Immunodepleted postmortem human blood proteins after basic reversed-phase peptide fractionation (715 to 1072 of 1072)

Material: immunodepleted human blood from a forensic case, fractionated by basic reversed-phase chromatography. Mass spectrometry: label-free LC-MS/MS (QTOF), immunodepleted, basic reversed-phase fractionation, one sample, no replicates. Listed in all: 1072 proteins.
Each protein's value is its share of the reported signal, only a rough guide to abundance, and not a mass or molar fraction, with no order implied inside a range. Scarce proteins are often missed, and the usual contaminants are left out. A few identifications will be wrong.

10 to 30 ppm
symbol	description
AAMDC	Mth938 domain-containing protein
ACAA1	3-ketoacyl-CoA thiolase, peroxisomal
ACOT7	Cytosolic acyl coenzyme A thioester hydrolase
ADH4	All-trans-retinol dehydrogenase [NAD(+)] ADH4
AGO2	Protein argonaute-2
AGRN	Agrin
AGXT	Alanine--glyoxylate aminotransferase
AIFM1	Apoptosis-inducing factor 1, mitochondrial
AKR1C4	Aldo-keto reductase family 1 member C4
AKR7A2	Aflatoxin B1 aldehyde reductase member 2
ALDH16A1	Aldehyde dehydrogenase family 16 member A1
ALDH4A1	Delta-1-pyrroline-5-carboxylate dehydrogenase, mitochondrial
ALDH7A1	Alpha-aminoadipic semialdehyde dehydrogenase
ANXA5	Annexin A5
AOC3	Amine oxidase [copper-containing] 3
AP2A1	AP-2 complex subunit alpha-1
AP2B1	AP-2 complex subunit beta
APBB1IP	Amyloid beta A4 precursor protein-binding family B member 1-interacting protein
APOBEC2	C->U-editing enzyme APOBEC-2
APOC2	Apolipoprotein C-II
ARF1	ADP-ribosylation factor 1
ARHGAP1	Rho GTPase-activating protein 1
ARHGEF1	Rho guanine nucleotide exchange factor 1
ARSA	Arylsulfatase A
ART3	Ecto-ADP-ribosyltransferase 3
ATG4B	Cysteine protease ATG4B
ATP5F1B	ATP synthase F(1) complex subunit beta, mitochondrial
B4GAT1	Beta-1,4-glucuronyltransferase 1
BID	BH3-interacting domain death agonist
BIN1	Myc box-dependent-interacting protein 1
BROX	BRO1 domain-containing protein BROX
C1QC	Complement C1q subcomponent subunit C
CAMP	Cathelicidin antimicrobial peptide
CCT2	T-complex protein 1 subunit beta
CCT3	T-complex protein 1 subunit gamma
CHORDC1	Cysteine and histidine-rich domain-containing protein 1
CNDP1	Beta-Ala-His dipeptidase
COASY	Bifunctional coenzyme A synthase
COL12A1	Collagen alpha-1(XII) chain
COL1A1	Collagen alpha-1(I) chain
COL1A2	Collagen alpha-2(I) chain
COPS2	COP9 signalosome complex subunit 2
COPS3	COP9 signalosome complex subunit 3
COPS4	COP9 signalosome complex subunit 4
CPS1	Carbamoyl-phosphate synthase [ammonia], mitochondrial
CSF1R	Macrophage colony-stimulating factor 1 receptor
CTSA	Lysosomal protective protein
CUL2	Cullin-2
CUL3	Cullin-3
DCTN1	Dynactin subunit 1
DCTN2	Dynactin subunit 2
DDAH2	Putative hydrolase DDAH2
DDX17/DDX5	Probable ATP-dependent RNA helicase DDX17
DHRS11	Dehydrogenase/reductase SDR family member 11
DNAJC8	DnaJ homolog subfamily C member 8
DPEP2	Dipeptidase 2
DPP7	Dipeptidyl peptidase 2
DSTN	Destrin
EEA1	Early endosome antigen 1
EEF1G	Elongation factor 1-gamma
EGFLAM	Pikachurin
EIF2S3B/EIF2S3	Eukaryotic translation initiation factor 2 subunit 3B
EIF3B	Eukaryotic translation initiation factor 3 subunit B
EIF4EBP1	Eukaryotic translation initiation factor 4E-binding protein 1
EIF4H	Eukaryotic translation initiation factor 4H
EMILIN1	EMILIN-1
ENPEP	Glutamyl aminopeptidase
ERAP1	Endoplasmic reticulum aminopeptidase 1
FAF1	FAS-associated factor 1
FAM114A1	Protein NOXP20
FARSA	Phenylalanine--tRNA ligase alpha subunit
FERMT2	Fermitin family homolog 2
FGGY	FGGY carbohydrate kinase domain-containing protein
FLRT3	Leucine-rich repeat transmembrane protein FLRT3
FMOD	Fibromodulin
FN3KRP	Ketosamine-3-kinase
FUS	RNA-binding protein FUS
GALT	Galactose-1-phosphate uridylyltransferase
GAMT	Guanidinoacetate N-methyltransferase
GART	Trifunctional purine biosynthetic protein adenosine-3
GBE1	1,4-alpha-glucan-branching enzyme
GLB1	Beta-galactosidase
GMFB/GMFG	Glia maturation factor beta
GMPR2	GMP reductase 2
GMPS	GMP synthase [glutamine-hydrolyzing]
GNPDA2	Glucosamine-6-phosphate deaminase 2
GOT2	Aspartate aminotransferase, mitochondrial
GP5	Platelet glycoprotein V
H1-0	Histone H1.0
HARS1	Histidine--tRNA ligase, cytoplasmic
HGD	Homogentisate 1,2-dioxygenase
HGS	Hepatocyte growth factor-regulated tyrosine kinase substrate
HIBCH	3-hydroxyisobutyryl-CoA hydrolase, mitochondrial
HK1	Hexokinase-1
HK3	Hexokinase-3
HLA-A	HLA class I histocompatibility antigen, A alpha chain
HNRNPU	Heterogeneous nuclear ribonucleoprotein U
HS1BP3	HCLS1-binding protein 3
HSPA2	Heat shock-related 70 kDa protein 2
HSPB1	Heat shock protein beta-1
HYPK	Huntingtin-interacting protein K
IFI35	Interferon-induced 35 kDa protein
IGBP1	Immunoglobulin-binding protein 1
ILF2	Interleukin enhancer-binding factor 2
IPO7	Importin-7
IPO9	Importin-9
IQGAP2	Ras GTPase-activating-like protein IQGAP2
ITGAM	Integrin alpha-M
ITLN1/ITLN2	Intelectin-1
KHK	Ketohexokinase
LAMA4	Laminin subunit alpha-4
LANCL1	Glutathione S-transferase LANCL1
LRRFIP2	Leucine-rich repeat flightless-interacting protein 2
LSM3	U6 snRNA-associated Sm-like protein LSm3
LSM5	U6 snRNA-associated Sm-like protein LSm5
LSP1	Lymphocyte-specific protein 1
LZIC	Protein LZIC
MAGOHB	Protein mago nashi homolog 2
MAP4	Microtubule-associated protein 4
MCAM	Cell surface glycoprotein MUC18
METAP2	Methionine aminopeptidase 2
MRC1	Macrophage mannose receptor 1
MSRA	Mitochondrial peptide methionine sulfoxide reductase
MST1/MST1L	Hepatocyte growth factor-like protein
MYDGF	Myeloid-derived growth factor
MYG1	MYG1 exonuclease
NAE1	NEDD8-activating enzyme E1 regulatory subunit
NAGA	Alpha-N-acetylgalactosaminidase
NAGLU	Alpha-N-acetylglucosaminidase
NAPA/NAPB	Alpha-soluble NSF attachment protein
NCK1	SH2/SH3 adapter protein NCK1
NDRG2	Protein NDRG2
NECTIN1	Nectin-1
NEDD4L	E3 ubiquitin-protein ligase NEDD4-like
NEO1	Neogenin
NHLRC2	NHL repeat-containing protein 2
NIT2	Omega-amidase NIT2
NQO2	Ribosyldihydronicotinamide dehydrogenase [quinone]
NRCAM	Neuronal cell adhesion molecule
NUDC	Nuclear migration protein nudC
OSMR	Oncostatin-M-specific receptor subunit beta
PABPC1	Polyadenylate-binding protein 1
PBDC1	Protein PBDC1
PCBD2	Pterin-4-alpha-carbinolamine dehydratase 2
PCBP1	Poly(rC)-binding protein 1
PCBP2	Poly(rC)-binding protein 2
PDZK1/PDZK1P1	Na(+)/H(+) exchange regulatory cofactor NHE-RF3
PFDN2	Prefoldin subunit 2
PI16	Peptidase inhibitor 16
PIN1	Peptidyl-prolyl cis-trans isomerase NIMA-interacting 1
PLD3	5'-3' exonuclease PLD3
PLEC	Plectin
PLS1	Plastin-1
PLXDC2	Plexin domain-containing protein 2
PLXND1	Plexin-D1
PPIH	Peptidyl-prolyl cis-trans isomerase H
PPP2CA	Serine/threonine-protein phosphatase 2A catalytic subunit alpha isoform
PPP2R1A	Serine/threonine-protein phosphatase 2A 65 kDa regulatory subunit A alpha isoform
PRCP	Lysosomal Pro-X carboxypeptidase
PRELP	Prolargin
PRG4	Proteoglycan 4
PSAT1	Phosphoserine aminotransferase
PSMB9	Proteasome subunit beta type-9
PSMC1	26S proteasome regulatory subunit 4
PSMC2	26S proteasome regulatory subunit 7
PSMC3	26S proteasome regulatory subunit 6A
PSMD12	26S proteasome non-ATPase regulatory subunit 12
PSMD13	26S proteasome non-ATPase regulatory subunit 13
PSMD3	26S proteasome non-ATPase regulatory subunit 3
PTK7	Inactive tyrosine-protein kinase 7
PTX3	Pentraxin-related protein PTX3
PURA	Transcriptional activator protein Pur-alpha
QSOX1	Sulfhydryl oxidase 1
RAB2A	Ras-related protein Rab-2A
RAB7A	Ras-related protein Rab-7a
RAB8A	Ras-related protein Rab-8A
RANGAP1	Ran GTPase-activating protein 1
RO60	RNA-binding protein RO60
ROBO4	Roundabout homolog 4
RPSA	Small ribosomal subunit protein uS2
RUVBL1	RuvB-like 1
RUVBL2	RuvB-like 2
S100B	Protein S100-B
SCFD1	Sec1 family domain-containing protein 1
SCLY	Selenocysteine lyase
SELP	P-selectin
SEMA4B	Semaphorin-4B
SEPHS1	Selenide, water dikinase 1
SH3GLB2	Endophilin-B2
SHC1/SHC2	SHC-transforming protein 1
SIAE	Sialate O-acetylesterase
SLC3A2	Amino acid transporter heavy chain SLC3A2
SNRPD1	Small nuclear ribonucleoprotein Sm D1
SNX3/SNX12	Sorting nexin-3
SORD	Sorbitol dehydrogenase
SPTAN1	Spectrin alpha chain, non-erythrocytic 1
SPTB	Spectrin beta chain, erythrocytic
SRP14	Signal recognition particle 14 kDa protein
STARD10	START domain-containing protein 10
STOM	Stomatin
STX7	Syntaxin-7
SULT2A1	Sulfotransferase 2A1
SUMO1	Small ubiquitin-related modifier 1
TBCEL	Tubulin-specific chaperone cofactor E-like protein
TCEA1	Transcription elongation factor A protein 1
TMEM132E	Transmembrane protein 132E
TMOD1	Tropomodulin-1
TOM1	Target of Myb1 membrane trafficking protein
TTN	Titin
UAP1	UDP-N-acetylhexosamine pyrophosphorylase
UBA3	NEDD8-activating enzyme E1 catalytic subunit
UBE2I	SUMO-conjugating enzyme UBC9
UBXN1	UBX domain-containing protein 1
USP7	Ubiquitin carboxyl-terminal hydrolase 7
VAPA	Vesicle-associated membrane protein-associated protein A
VTA1	Vacuolar protein sorting-associated protein VTA1 homolog

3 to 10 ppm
gene_name	name
AARS1	Alanine--tRNA ligase, cytoplasmic
ABCF1	ATP-binding cassette sub-family F member 1
ACO2	Aconitate hydratase, mitochondrial
ADH6	Alcohol dehydrogenase 6
AIF1	Allograft inflammatory factor 1
AK3	GTP:AMP phosphotransferase AK3, mitochondrial
AKR1C3	Aldo-keto reductase family 1 member C3
ALCAM	CD166 antigen
APOD	Apolipoprotein D
ARHGAP18	Rho GTPase-activating protein 18
ARRB1	Beta-arrestin-1
ATP6V1B2/ATP6V1B1	V-type proton ATPase subunit B, brain isoform
B2M	Beta-2-microglobulin
BAG1	BAG family molecular chaperone regulator 1
CAB39	Calcium-binding protein 39
CACNA2D1	Voltage-dependent calcium channel subunit alpha-2/delta-1
CBX3	Chromobox protein homolog 3
CC2D1A	Coiled-coil and C2 domain-containing protein 1A
CCT4	T-complex protein 1 subunit delta
CCT6A	T-complex protein 1 subunit zeta
CD2AP	CD2-associated protein
CDC34/UBE2R2	Ubiquitin-conjugating enzyme E2 R1
CES2	Cocaine esterase
CHMP4A	Charged multivesicular body protein 4a
CLIC4	Chloride intracellular channel protein 4
COL5A1	Collagen alpha-1(V) chain
COPB2	Coatomer subunit beta'
COPS7B	COP9 signalosome complex subunit 7b
CPN2	Carboxypeptidase N subunit 2
CPSF6	Cleavage and polyadenylation specificity factor subunit 6
CRYL1	Lambda-crystallin homolog
CSPG4	Chondroitin sulfate proteoglycan 4
CTSG	Cathepsin G
DARS1	Aspartate--tRNA ligase, cytoplasmic
DPYSL2	Dihydropyrimidinase-related protein 2
DSP	Desmoplakin
EEF1D	Elongation factor 1-delta
EFNB2	Ephrin-B2
EPRS1	Bifunctional glutamate/proline--tRNA ligase
ERP29	Endoplasmic reticulum resident protein 29
ETF1	Eukaryotic peptide chain release factor subunit 1
F13A1	Coagulation factor XIII A chain
FAM3C	Protein FAM3C
FNTA	Protein farnesyltransferase/geranylgeranyltransferase type-1 subunit alpha
FTO	Alpha-ketoglutarate-dependent dioxygenase FTO
FYB1	FYN-binding protein 1
GBP1	Guanylate-binding protein 1
GDA	Guanine deaminase
GPC1	Glypican-1
GPC6	Glypican-6
GPCPD1	Glycerophosphocholine phosphodiesterase GPCPD1
GPLD1	Phosphatidylinositol-glycan-specific phospholipase D
HIBADH	3-hydroxyisobutyrate dehydrogenase, mitochondrial
HNRNPM	Heterogeneous nuclear ribonucleoprotein M
IAH1	Isoamyl acetate-hydrolyzing esterase 1 homolog
IDI1	Isopentenyl-diphosphate Delta-isomerase 1
IGFALS	Insulin-like growth factor-binding protein complex acid labile subunit
IL6ST	Interleukin-6 receptor subunit beta
IMPA1	Inositol monophosphatase 1
ISLR	Immunoglobulin superfamily containing leucine-rich repeat protein
KCTD12	BTB/POZ domain-containing protein KCTD12
KTN1	Kinectin
KYNU	Kynureninase
LACTB2	Endoribonuclease LACTB2
LAMC1	Laminin subunit gamma-1
LMAN2	Vesicular integral-membrane protein VIP36
LMNB1	Lamin-B1
MAP2K1	Dual specificity mitogen-activated protein kinase kinase 1
MARK2/MARK3	Serine/threonine-protein kinase MARK2
MEGF8	Multiple epidermal growth factor-like domains protein 8
MMP8	Neutrophil collagenase
NCF4	Neutrophil cytosol factor 4
NECAP2	Adaptin ear-binding coat-associated protein 2
NENF	Neudesin
NONO	Non-POU domain-containing octamer-binding protein
NSF	Vesicle-fusing ATPase
OTUD6B	Deubiquitinase OTUD6B
OXR1	Oxidation resistance protein 1
PAICS	Bifunctional phosphoribosylaminoimidazole carboxylase/phosphoribosylaminoimidazole succinocarboxamide synthetase
PARP1	Poly [ADP-ribose] polymerase 1
PAXX	Protein PAXX
PCK1	Phosphoenolpyruvate carboxykinase, cytosolic [GTP]
PGM3	Phosphoacetylglucosamine mutase
PLXNB2	Plexin-B2
PRKAR2A	cAMP-dependent protein kinase type II-alpha regulatory subunit
PRPSAP1	Phosphoribosyl pyrophosphate synthase-associated protein 1
PSMB7	Proteasome subunit beta type-7
PSMD1	26S proteasome non-ATPase regulatory subunit 1
PSMD11	26S proteasome non-ATPase regulatory subunit 11
PSMD4	26S proteasome non-ATPase regulatory subunit 4
PTPN6	Tyrosine-protein phosphatase non-receptor type 6
PTPRD	Receptor-type tyrosine-protein phosphatase delta
QNG1	Queuosine 5'-phosphate N-glycosylase/hydrolase
RAD23B	UV excision repair protein RAD23 homolog B
RALY	RNA-binding protein Raly
RAP2B/RAP2C/RAP2A	Ras-related protein Rap-2b
SEMA4A	Semaphorin-4A
SEMA4G	Semaphorin-4G
SEPTIN7	Septin-7
SF1	Splicing factor 1
SH3GL1/SH3GL2	Endophilin-A2
SHMT1	Serine hydroxymethyltransferase, cytosolic
SNCG	Gamma-synuclein
SNRNP70	U1 small nuclear ribonucleoprotein 70 kDa
SNRPE	Small nuclear ribonucleoprotein E
ST6GAL1	Beta-galactoside alpha-2,6-sialyltransferase 1
STK10/SLK	Serine/threonine-protein kinase 10
SUOX	Sulfite oxidase, mitochondrial
SYTL4	Synaptotagmin-like protein 4
TCP1	T-complex protein 1 subunit alpha
TGM2	Protein-glutamine gamma-glutamyltransferase 2
THTPA	Thiamine-triphosphatase
TPMT	Thiopurine S-methyltransferase
TTC38	Tetratricopeptide repeat protein 38
UBE2M	NEDD8-conjugating enzyme Ubc12
USO1	General vesicular transport factor p115
VPS26B	Vacuolar protein sorting-associated protein 26B
WNK1	Serine/threonine-protein kinase WNK1
XPO1	Exportin-1

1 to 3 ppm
gene_name	name
ADH1C	Alcohol dehydrogenase 1C
APOL1	Apolipoprotein L1
BZW2	eIF5-mimic protein 1
CPM	Carboxypeptidase M
DECR1	2,4-dienoyl-CoA reductase [(3E)-enoyl-CoA-producing], mitochondrial
FUBP1	Far upstream element-binding protein 1
IL16	Pro-interleukin-16
ITIH5	Inter-alpha-trypsin inhibitor heavy chain H5
LGALS3BP	Galectin-3-binding protein
LRRC47	Leucine-rich repeat-containing protein 47
ME1	NADP-dependent malic enzyme
NASP	Nuclear autoantigenic sperm protein
PRKACA	cAMP-dependent protein kinase catalytic subunit alpha
PSMD14	26S proteasome non-ATPase regulatory subunit 14
RRBP1	Ribosome-binding protein 1
S100A11	Protein S100-A11
SENP8	Sentrin-specific protease 8
STRAP	Serine-threonine kinase receptor-associated protein
TBC1D24	TBC1 domain family member 24
TJP2	Tight junction protein 2
VPS36	Vacuolar protein-sorting-associated protein 36

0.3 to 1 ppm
gene_name	name
EIF2AK2	Interferon-induced, double-stranded RNA-activated protein kinase

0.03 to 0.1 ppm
gene	protein
SMPDL3A	Cyclic GMP-AMP phosphodiesterase SMPDL3A